UBE2NL (Putative ubiquitin-conjugating enzyme E2 N-like) in Homo sapiens [Q5JXB2]

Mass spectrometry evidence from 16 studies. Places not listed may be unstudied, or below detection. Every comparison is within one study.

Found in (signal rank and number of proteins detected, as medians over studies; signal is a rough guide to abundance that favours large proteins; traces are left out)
aortic smooth muscle cells  #160 of 5300 (1 study)
medulloblastoma  #440 of 7200 (1 study)
head and neck squamous cell carcinoma tumor  #510 of 9200 (1 study)
B-ALL cells  #450 of 1800 (1 study)
spleen  #680 of 3200 (1 study)
ACH-3P cells  #910 of 2600 (1 study)
Caki-1 cells  #900 of 2200 (1 study)
786-O cells  #790 of 1600 (1 study)
C-33 A cells  #740 of 1400 (1 study)
SiHa cells  #900 of 1400 (1 study)
glioblastoma primary cells  #1500 of 3200 (1 study)
U-87 MG cells  #1700 of 2500 (1 study)

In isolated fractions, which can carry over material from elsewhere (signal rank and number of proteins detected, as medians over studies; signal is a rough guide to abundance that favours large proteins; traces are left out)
HEK293 cells, soluble fraction  #300 of 4300 (1 study)
MDA-MB-231 cells, extracellular vesicles  #300 of 2000 (1 study)
myotubes, culture medium  #540 of 2500 (1 study)

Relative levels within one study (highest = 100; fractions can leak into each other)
haematopoietic and lymphoid cancer cell lines 100, autonomic ganglia cancer cell lines 67, skin cancer cell lines 57, large intestine cancer cell lines 57, down to biliary tract cancer cell lines 19

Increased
ATP6V1E1 knockdown vs non-targeting control — lysosomes isolated by Lyso-IP from human K562 CRISPRi cells (total lysosomal extract) — 2.1x (n=3)

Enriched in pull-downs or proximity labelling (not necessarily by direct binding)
RIPK2-miniTurbo pull-down vs GFP-miniTurbo, both DMSO — streptavidin pull-downs of miniTurbo proximity labelling in human Flp-In T-REx 293 cells — 2.5x (n=3)